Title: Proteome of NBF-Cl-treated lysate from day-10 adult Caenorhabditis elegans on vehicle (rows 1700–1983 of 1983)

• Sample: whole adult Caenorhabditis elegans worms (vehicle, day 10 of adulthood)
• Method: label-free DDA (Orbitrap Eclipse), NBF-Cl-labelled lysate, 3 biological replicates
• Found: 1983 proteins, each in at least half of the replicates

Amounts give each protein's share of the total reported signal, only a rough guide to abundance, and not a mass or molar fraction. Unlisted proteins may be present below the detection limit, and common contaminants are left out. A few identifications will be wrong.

Gene	Accession	Protein name	Share (ppm)
gln-5	Q9XVU2	glutamine synthetase	19
cec-7	Q9XWW0	Chromo domain-containing protein	19
teg-4	O44985	Splicing factor 3B subunit 3	19
C29F3.7	O17616	CUB-like domain-containing protein	19
cyn-15	Q9U1Q3	peptidylprolyl isomerase	19
tbc-14	A0A164D380	TBC1 domain family member 15	19
apy-1	Q19202	Apyrase apy-1	19
csn-4	Q9N359	COP9 signalosome complex subunit 4	19
hrpc-1	Q9TZI2	RRM domain-containing protein	18
mrpl-37	O18199	Large ribosomal subunit protein mL37	18
cnp-2	Q9U2D6	Calcineurin-interacting protein 2	18
maph-1.3	Q18494	Microtubule-associated protein futsch	18
cisd-1	Q5FC71	Iron-binding zinc finger CDGSH type domain-containing protein	18
unc-18	P34815	Acetylcholine regulator unc-18	18
CELE_T04A8.7	Q22137	1,4-alpha-glucan branching enzyme	18
rod-1	Q20849	Kinetochore-associated protein rod-1	18
him-3	G5EBG0	HORMA domain-containing protein	18
edc-3	Q21740	DFDF domain-containing protein	18
cest-2.1	G5EDJ7	Carboxylesterase type B domain-containing protein	18
atic-1	Q95QQ4	Bifunctional purine biosynthesis protein ATIC	18
T24H10.1	P52652	Putative transcription elongation factor S-II	18
CELE_F17A9.4	O16214	NADH:flavin oxidoreductase/NADH oxidase N-terminal domain-containing protein	18
CELE_F36A2.9	P90862	SGNH_hydro domain-containing protein	18
dhs-22	Q9XVS9	DeHydrogenases, Short chain	18
unc-25	G5EDB7	Glutamate decarboxylase 1	18
psmd-9	Q10920	Probable 26S proteasome non-ATPase regulatory subunit 9	18
mrps-26	Q95QS3	Small ribosomal subunit protein mS26	17
chil-10	Q18607	GH18 domain-containing protein	17
kin-3	P18334	Casein kinase II subunit alpha	17
unc-59	Q9U334	Septin	17
cpna-1	H2KYS8	Copine family protein 1	17
ubh-1	Q9UAV3	Ubiquitin carboxyl-terminal hydrolase	17
F57B9.1	Q20939	Putative pyridoxamine 5'-phosphate oxidase	17
npp-11	O01576	Nsp1_C domain-containing protein	17
cbs-1	G5EFH8	Cystathionine beta-synthase cbs-1	17
ubr-1	P91133	E3 ubiquitin-protein ligase ubr-1	17
tag-273	A0A061AE99	LIM zinc-binding domain-containing protein	17
sec-31	G5EFY6	WD_REPEATS_REGION domain-containing protein	17
CELE_F21C10.10	Q19660	3-hydroxyacyl-CoA dehydrogenase NAD binding domain-containing protein	17
tag-153	H2L031	NOT2/NOT3/NOT5 C-terminal domain-containing protein	17
dhs-14	Q9N5G3	DeHydrogenases, Short chain	17
unc-45	G5EG62	UNC-45	17
glh-1	P34689	ATP-dependent RNA helicase glh-1	17
CELE_Y54E5A.5	Q9XWK2	Polysaccharide biosynthesis domain-containing protein	17
exl-1	O45405	Chloride intracellular channel exl-1	17
dod-18	Q18851	Nucleotide PPase	16
pxl-1	Q09476	Paxillin homolog 1	16
nemp-1	Q19293	Nuclear envelope integral membrane protein	16
hcp-2	Q22257	HoloCentric chromosome binding Protein	16
C46C2.2	Q18655	Major facilitator superfamily (MFS) profile domain-containing protein	16
F53E10.6	P91318	RRP15-like protein	16
byn-1	Q20932	Uncharacterized protein byn-1	16
CELE_F32D1.7	O16291	Protein lilliputian	16
CELE_Y56A3A.7	Q9U222	Homeobox protein cut-like	16
ran-2	P34342	Ran GTPase-activating protein 2	16
unc-94	O01479	Tropomodulin	16
ecps-1	Q18983	Proteasome component Ecm29 N-terminal domain-containing protein	16
unc-61	Q8I4C9	Septin-type G domain-containing protein	15
CELE_R166.2	Q22003	Cleft lip and palate transmembrane protein 1 homolog	15
cku-80	Q21829	ATP-dependent DNA helicase II subunit 2	15
aprt-1	P91455	Adenine phosphoribosyltransferase	15
T03F6.3	Q9XVJ2	Glucosamine-6-phosphate deaminase	15
asd-1	G5EEW7	RNA-binding protein ASD-1	15
cest-10	Q18573	Carboxylesterase type B domain-containing protein	15
idh-2	O17643	Isocitrate dehydrogenase [NADP]	15
R151.8A	G5EG26	R151.8A protein	15
ulp-1	Q09353	Sentrin-specific protease	15
C16C2.4	O17591	BSD domain-containing protein	15
C32E8.9	P91130	Ethylmalonyl-CoA decarboxylase	15
inx-16	O61787	Innexin-16	15
hcp-1	O76447	HoloCentric chromosome binding Protein	15
pycr-1	Q21544	Pyrroline-5-carboxylate reductase	15
argk-1	O45518	arginine kinase	15
CELE_D1022.4	Q18926	Dienelactone hydrolase domain-containing protein	15
sut-2	A0A4V0IN13	Zinc finger CCCH domain-containing protein 14	15
mbd-2	G5ECR1	Methyl-CpG binding protein 2/3 C-terminal domain-containing protein	15
mma-1	Q17974	Leucine-rich PPR motif-containing protein, mitochondrial	15
erp-44.2	Q17688	Endoplasmic reticulum resident protein 44.2	15
nkat-3	Q8MP09	Kynurenine--oxoglutarate transaminase	15
asps-1	Q17425	TUG ubiquitin-like domain-containing protein	14
CELE_M01B12.4	H2KZB7	Ensconsin	14
lin-33	Q9TYQ5	Ras-associating domain-containing protein	14
CELE_R04D3.3	Q21713	Uncharacterized protein	14
cyn-4	P52012	Peptidyl-prolyl cis-trans isomerase 4	14
rab-6.2	Q22782	Ras-related protein rab-6.2	14
lst-4	Q8I4E2	Sorting nexin lst-4	14
bmk-1	G5EGL7	Kinesin-like protein	14
C18E9.5	Q18091	Conserved domain protein	14
wdr-48	Q20059	WD repeat-containing protein 48 homolog	14
CELE_F15B9.10	A5Z2T9	TPM domain-containing protein	14
frg-1	O18282	Protein FRG1 homolog	14
dcr-1	P34529	Endoribonuclease dcr-1	14
mrpl-21	Q6A575	Large ribosomal subunit protein bL21m	14
gst-24	Q93694	glutathione transferase	14
CELE_R193.2	Q9N5F6	VWFA domain-containing protein	14
CELE_R07B7.9	A5JYU3	Lipase_GDSL domain-containing protein	14
bpnt-1	Q23493	3'(2'),5'-bisphosphate nucleotidase 1	13
aak-2	Q95ZQ4	5'-AMP-activated protein kinase catalytic subunit alpha-2	13
npp-1	Q9U3B9	Nucleoporin Nup54 alpha-helical domain-containing protein	13
dcap-1	Q9N363	mRNA-decapping enzyme 1	13
cash-1	G5EE12	Striatin N-terminal domain-containing protein	13
F42H10.6	P34419	Putative esterase F42H10.6	13
CELE_F35G12.12	Q20058	26S proteasome non-ATPase regulatory subunit 5	13
klp-18	G5EBX0	Kinesin motor domain-containing protein	13
ain-1	Q17740	ALG-1 INteracting protein	13
vwa-8	Q19346	VWFA domain-containing protein	13
CELE_ZK1127.13	E1B6Q6	Phage tail protein	13
hxk-2	Q9XU15	Phosphotransferase	13
CELE_T20B3.1	A0A486WVT5	Choline/carnitine acyltransferase domain-containing protein	13
pcyt-1	P49583	Putative choline-phosphate cytidylyltransferase	13
flh-1	Q9XWR1	FLYWCH transcription factor 1	13
asp-3	P55956	Aspartic protease 3	13
vps-28	Q9NA26	Vacuolar protein sorting-associated protein 28 homolog	13
vha-20	Q9XTY9	Vacuolar H ATPase	13
lmtr-2	Q9N2U6	Ragulator complex protein LAMTOR2 homolog	13
CELE_M142.5	Q21541	AD domain-containing protein	13
ifo-1	Q20330	Intermediate Filament Organize	13
ges-1	Q04457	Gut esterase 1	13
ssl-1	Q9NEL2	Helicase ssl-1	12
K02F3.2	Q21153	Probable calcium-binding mitochondrial carrier K02F3.2	12
CELE_ZC477.3	Q5WRS7	Coiled-coil domain-containing protein 51	12
ppfr-2	P91198	Protein Phosphatase Four Regulatory subunit	12
CELE_Y105E8A.2	Q9NF22	Endoplasmic reticulum lectin 1	12
CELE_W05F2.3	Q9TYT8	Transmembrane protein	12
acs-1	Q5TKA4	Medium-chain acyl-CoA ligase ACSF2, mitochondrial	12
CELE_ZK546.2	Q23526	Disease resistance R13L4/SHOC-2-like LRR domain-containing protein	12
CELE_F38A5.2	Q95Q55	TraB domain-containing protein	12
hat-1	Q21484	Histone acetyltransferase type B catalytic subunit	12
pcf-11	Q09345	Polyadenylation and cleavage factor homolog 11	12
sto-1	Q19200	Stomatin-1	12
fnta-1	O44501	Protein farnesyltransferase/geranylgeranyltransferase type-1 subunit alpha	12
ain-2	A0A2C9C358	ALG-1	12
xrn-2	Q9U299	5'-3' exoribonuclease 2 homolog	12
sec-16A.1	P34643	Protein transport protein sec-16A.1	12
mel-28	Q18508	Protein mel-28	12
unc-44	Q17490	AO66 ankyrin	12
mrg-1	A7DTF0	Mortality factor related protein 1	12
CELE_ZK6.11	Q6EZG8	CUB_2 domain-containing protein	12
suox-1	Q9XTQ8	sulfite oxidase	12
endu-1	Q21109	Endoribonuclease endu-1	12
cec-3	P45968	Chromo domain-containing protein cec-3	12
CELE_F01G4.4	I2HAE5	CNH domain-containing protein	12
C05C8.1	A6PVA5	ATP synthase subunit s, mitochondrial	12
tba-4	G5EDD4	Tubulin alpha chain	12
ZK512.2	P34640	Probable ATP-dependent RNA helicase DDX55 homolog	12
ntl-3	G5EFX8	Not3 domain-containing protein	12
CELE_Y25C1A.13	Q9TYL2	Delta(3,5)-Delta(2,4)-dienoyl-CoA isomerase, mitochondrial	12
tlk-1	Q2XN10	Protein kinase domain-containing protein	12
CELE_T25B2.2	B1GRL0	Uncharacterized protein	12
Y92H12BL.1	Q8MXQ7	Threonylcarbamoyladenosine tRNA methylthiotransferase	11
ska-3	Q9BI86	Spindle and Kinetochore-Associated protein homolog	11
rbm-26	A0A2K5ATS7	C3H1-type domain-containing protein	11
ced-2	U4PMJ0	SH3 domain-containing protein	11
odr-8	Q94218	Ufm1-specific protease	11
scc-3	Q19555	Cohesin subunit scc-3	11
mrpl-15	Q9BPN6	Large ribosomal subunit protein uL15m	11
F12F6.7	Q19366	Probable DNA polymerase delta small subunit	11
aos-1	Q17820	SUMO-activating enzyme subunit aos-1	11
ppfr-1	G5ECH5	Serine/threonine-protein phosphatase 4 regulatory subunit 1	11
CELE_Y73E7A.1	Q9GUM1	Coiled-coil domain-containing protein	11
pgp-3	P34713	Multidrug resistance protein pgp-3	11
fce-1	Q9XVE5	CAAX prenyl protease 1 homolog	11
CELE_R148.3	H2KZA5	DUF2846 domain-containing protein	11
coq-3	O18235	Ubiquinone biosynthesis O-methyltransferase, mitochondrial	11
CELE_F55F8.2	P91340	ATP-dependent RNA helicase	11
sco-1	Q17557	Thioredoxin domain-containing protein	11
tes-1	Q17525	TEStin (Human testis-derived transcript) homolog	10
strl-1	F5GUI0	START domain-containing protein	10
coq-5	P34666	2-methoxy-6-polyprenyl-1,4-benzoquinol methylase, mitochondrial	10
hcp-6	Q95Y84	Condensin-2 complex subunit hcp-6	10
eelo-2	O62512	Peptidase M3A/M3B catalytic domain-containing protein	10
rab-10	Q94148	Ras-related protein Rab-10	10
B0041.8	Q95R19	Plus3 domain-containing protein	10
smu-2	Q9N4U5	Smu-2 suppressor of mec-8 and unc-52 protein	10
CELE_R04B5.5	Q21702	Sorbitol dehydrogenase	10
rpac-19	P34476	Probable DNA-directed RNA polymerases I and III subunit RPAC2	10
parp-1	Q9N4H4	Poly [ADP-ribose] polymerase 1	9.9
rbd-1	Q9XU67	RRM domain-containing protein	9.9
fars-2	G5EEN1	phenylalanine--tRNA ligase	9.9
sel-13	Q22139	Zinc finger protein 830	9.9
ostd-1	P91390	Dolichyl-diphosphooligosaccharide--protein glycosyltransferase subunit 2	9.9
emb-5	P34703	Suppressor of Ty 6 homolog	9.8
CELE_T20F5.6	P91482	RING-type domain-containing protein	9.8
prcc-1	Q18535	Proline-rich protein PRCC	9.7
cyp-13A5	Q27514	Putative cytochrome P450 CYP13A5	9.7
abi-1	Q10929	SH3 domain-containing protein	9.6
ppw-2	Q9N585	Piwi domain-containing protein	9.6
CELE_H34I24.2	O76672	CUB domain-containing protein	9.5
ppfr-4	Q9N4E9	Serine/threonine-protein phosphatase 4 regulatory subunit ppfr-4	9.5
CELE_T04F3.1	G5EE32	Aminotransferase class I/classII large domain-containing protein	9.5
CELE_Y46E12BL.2	Q965N8	Ribosomal RNA-processing protein 12-like conserved domain-containing protein	9.4
CELE_Y66D12A.8	Q95Q06	STING ER exit protein	9.4
C10C5.3	Q17898	N-acyl-aliphatic-L-amino acid amidohydrolase	9.4
F33H2.3	O62220	Acidic leucine-rich nuclear phosphoprotein 32-related protein 1	9.2
klp-16	G5ECC0	Kinesin like protein	9.2
C35D10.1	Q8WQG1	ER membrane protein complex subunit 7 homolog	9.1
C53D6.7	Q18813	Galectin	9.1
hmr-1	Q967F4	Cadherin-related hmr-1	9.1
rfc-1	Q18841	Replication factor C subunit 1	9
CELE_F13C5.2	O76561	Bromo domain-containing protein	9
rrsr-1	Q9XVT0	Ribosome biogenesis regulatory protein homolog	9
apg-1	Q8WQB3	AP-1 complex subunit gamma	8.9
Y48B6A.1	Q9U2A9	Ribosome biogenesis protein BOP1 homolog	8.9
CELE_Y71H2AM.6	Q9BL36	DNA/pantothenate metabolism flavoprotein C-terminal domain-containing protein	8.9
drr-2	O45781	RRM domain-containing protein	8.8
F54D1.6	Q20762	Uncharacterized protein F54D1.6	8.7
panl-3	P34653	PAN2-PAN3 deadenylation complex subunit PAN3	8.7
his-39	Q22979	Histone H2A/H2B/H3 domain-containing protein	8.7
sfa-1	G5EF97	Branchpoint-bridging protein	8.7
knl-2	O44548	Kinetochore null protein 2	8.6
rab-6.1	P34213	Ras-related protein rab-6.1	8.5
dnc-1	Q23542	Dynactin subunit 1	8.5
sel-5	G5ECQ3	Serine/threonine-protein kinase sel-5	8.4
ced-10	Q03206	Ras-related protein ced-10	8.3
pgp-4	Q20331	p-GlycoProtein related	8.3
B0035.15	Q17439	Uncharacterized protein B0035.15	8.2
gfi-2	Q95ZS1	ANK_REP_REGION domain-containing protein	8.2
CELE_Y38F2AR.12	A0A9S2	5-oxoprolinase	8
hoe-1	O44476	Zinc phosphodiesterase ELAC protein 2 homolog	8
pigv-1	O02164	GPI mannosyltransferase pigv-1	7.8
mrps-10	Q9XWV5	Small ribosomal subunit protein uS10m	7.7
spr-5	Q9XWP6	Lysine-specific histone demethylase 1	7.7
lex-1	P54816	Tat-binding homolog 7	7.6
kcc-2	H2KZC3	K+/Cl-Cotransporter	7.6
ifc-2	A0A5E4LYE2	Intermediate filament protein ifc-2	7.5
hmg-4	P41848	FACT complex subunit SSRP1-A	7.5
pqbp-1.1	O16786	WW domain-containing protein	7.5
gst-28	Q9NAB2	glutathione transferase	7.5
tdp-1	D0VWM8	Tar DNA-binding protein homolog 1	7.4
ubh-3	Q965V9	Ubiquitin carboxyl-terminal hydrolase	7.4
stdh-1	Q17703	Putative steroid dehydrogenase 1	7.3
C16A3.6	Q18035	Protein MAK16 homolog	7.1
phf-10	Q2A949	PHD finger protein 10	7.1
scyl-1	Q23215	Protein kinase domain-containing protein	7
acs-22	A0A131MBB2	Very long-chain fatty acid transport protein	7
acdh-1	H2KZG6	Short/branched chain specific acyl-CoA dehydrogenase, mitochondrial	6.9
idhg-2	Q95YD8	Isocitrate dehydrogenase [NAD] subunit, mitochondrial	6.9
dlat-2	O45279	2-oxoacid dehydrogenase acyltransferase catalytic domain-containing protein	6.8
mrp-3	Q19048	ABC transmembrane type-1 domain-containing protein	6.8
zyg-12	Q23529	Zygote defective protein 12	6.7
sec-16a.2	A0A4V0IKA6	Protein transport protein sec16	6.6
ung-1	Q9U221	Uracil-DNA glycosylase	6.6
air-2	O01427	Aurora/IPL1-related protein kinase 2	6.6
tdrd-3	Q965Q9	Survival of motor neuron-related-splicing factor 30	6.5
C25H3.7	Q8MQC1	GST_C_6 domain-containing protein	6.4
rnh-1.0	Q21024	ribonuclease H	6.4
pks-1	Q18559	Fatty acid synthase	6.4
lin-23	A0A0K3ARM6	F-box domain-containing protein	6.3
CELE_ZK470.2	H2KZP7	Growth-regulating factor	6.2
rpl-11.2	Q19162	Large ribosomal subunit protein uL5B	6.2
bud-31	P34313	Protein BUD31 homolog	6.2
let-526	P91019	ARID domain-containing protein	6.1
mcd-1	B7FAS0	Modifier of cell death	6
pdhk-2	Q02332	Probable [pyruvate dehydrogenase (acetyl-transferring)] kinase, mitochondrial	5.8
B0464.6	Q03564	Uncharacterized protein B0464.6	5.7
ncbp-1	O01763	Nuclear cap-binding protein subunit 1	5.7
srlf-30	Q23545	SXP/RAL-2 family protein Ani s 5-like cation-binding domain-containing protein	5.6
ttr-8	Q95Y93	Transthyretin-like family protein	5.6
CELE_F33H2.6	O62216	Regulator of microtubule dynamics protein 1	5.5
lsm-1	Q20229	U6 snRNA-associated Sm-like protein LSm1	5.3
atg-4.1	K8ESC5	Cysteine protease atg-4.1	5.2
wwp-1	Q9N2Z7	E3 ubiquitin-protein ligase wwp-1	4.8
rep-1	Q9BKQ5	Rab proteins geranylgeranyltransferase component A 1	4.8
acox-1.1	O62140	Acyl-coenzyme A oxidase acox-1.1	4.8
Y57A10A.29	Q9NA72	Succinate dehydrogenase assembly factor 2, mitochondrial	4.5
egg-6	P90920	Leucine-rich repeat-containing protein egg-6	4.3
klp-15	P91400	Kinesin motor domain-containing protein	4.3
gst-39	Q9NAB0	glutathione transferase	4.2
C24D10.6	O44133	CHCH domain-containing protein	4.1
CELE_W03F8.4	O44566	EKC/KEOPS complex subunit TPRKB	4
CELE_F35A5.1	Q20007	Titin-like	3.9
cyb-3	Q10654	G2/mitotic-specific cyclin-B3	3.8
rsd-2	E1B6W0	RSD-2 domain-containing protein	3.7
comt-3	Q965W3	Catechol O-methyltransferase domain-containing protein 1	3.7
dhs-13	O16619	DeHydrogenases, Short chain	3.2
sdpn-1	Q09989	SH3 domain-containing protein	2.9
dhod-1	O01815	Dihydroorotate dehydrogenase (quinone), mitochondrial	2.8
xrn-1	Q9BHK7	5'-3' exoribonuclease 1	2.7
CELE_K11H12.8	P91373	Growth hormone-inducible transmembrane protein	2.7
ctl-3	U4PE16	Catalase	2.6
rtfo-1	G5EBY0	RNA polymerase-associated protein RTF1 homolog	2.6
eif-3.l	A0A1N7SYP6	Eukaryotic translation initiation factor 3 subunit L	1.6
CELE_W05F2.6	Q9TYT7	RRM domain-containing protein	1.5
pqn-89	Q9N2X8	Prion-like-(Q/N-rich)-domain-bearing protein	1.4